== HSBP – Heat shock factor-binding protein in Arabidopsis thaliana ==

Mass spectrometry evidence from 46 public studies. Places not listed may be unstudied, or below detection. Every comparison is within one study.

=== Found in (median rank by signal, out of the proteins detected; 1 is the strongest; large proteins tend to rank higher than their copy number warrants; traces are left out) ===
leaf trichomes [#16 of 940 (1 study)]
cultured cells [#510 of 3500 (3 studies, 280 to 710)]
leaf [#580 of 2300 (12 studies, middle half 420 to 860)]
dry seed [#680 of 2800 (1 study)]
cell suspension culture [#960 of 4800 (1 study)]
leaf epidermis (Arabidopsis thaliana with Fusarium graminearum) [#930 of 3600 (1 study)]
leaf epidermis [#1100 of 3700 (1 study)]
root [#1400 of 4500 (3 studies, 990 to 2900)]
seedling [#1500 of 4000 (15 studies, middle half 930 to 2200)]
shoot [#1500 of 3800 (2 studies)]
whole plant [#1800 of 4300 (2 studies, 1200 to 2400)]
embryo [#1300 of 1900 (1 study)]
mature pollen [#2100 of 3700 (1 study)]

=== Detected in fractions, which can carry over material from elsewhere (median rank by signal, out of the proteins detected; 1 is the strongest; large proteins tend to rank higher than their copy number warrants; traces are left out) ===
cell suspension culture, soluble fraction [#230 of 6000 (1 study)]
hypocotyl, cytosol [#730 of 2900 (1 study)]

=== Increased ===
nitrogen starvation vs control with nitrogen, in atg8 nine-gene mutant, in Arabidopsis thaliana plants: 1.6-fold (n=4)

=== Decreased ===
rof1 rof2 double mutant vs wild type, both at 22 °C, in rof1 rof2 double mutant Arabidopsis thaliana seedlings vs wild-type Arabidopsis thaliana seedlings: 1.7-fold (n=3)
snap33-1 mutant vs wild type, in 12-day-old Arabidopsis thaliana seedlings: 2.5-fold (n=3)
carbon starvation vs control with carbon, in Arabidopsis thaliana Col-0 plants: 1.5-fold (n=4)
carbon starvation vs control with carbon, in atg5 knockout, in Arabidopsis thaliana plants: 1.7-fold (n=4)
carbon starvation vs control with carbon, in atg7 knockout, in Arabidopsis thaliana plants: 1.6-fold (n=4)

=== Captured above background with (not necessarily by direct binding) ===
SPL-GFP anti-GFP pull-down vs input, in anti-GFP pull-downs from nuclear extracts of induced inflorescences of Arabidopsis thaliana pSPL:SPL-GFP pAP1:AP1-GR ap1 cal plants at 9 days after induction vs nuclear extracts of induced inflorescences of Arabidopsis thaliana pSPL:SPL-GFP pAP1:AP1-GR ap1 cal plants at 9 days after induction: 6-fold (n=4)
FUL-GFP pull-down vs control anti-GFP IP without FUL-GFP, in anti-GFP immunoprecipitates from nuclei of inflorescence meristems of Arabidopsis thaliana 35S:AP1-GR ap1 cal plants: quantified only in IM FUL-GFP IP (n=2)
FUL-GFP pull-down vs control anti-GFP IP without FUL-GFP, in anti-GFP immunoprecipitates from nuclei of stage 12-16 pistils of Arabidopsis thaliana: quantified only in Pistil FUL-GFP IP (n=3)
CHR4 pull-down vs YFP alone, in GFP-trap pull-downs from nuclei of Arabidopsis thaliana shoot tissue: 13-fold (n=3)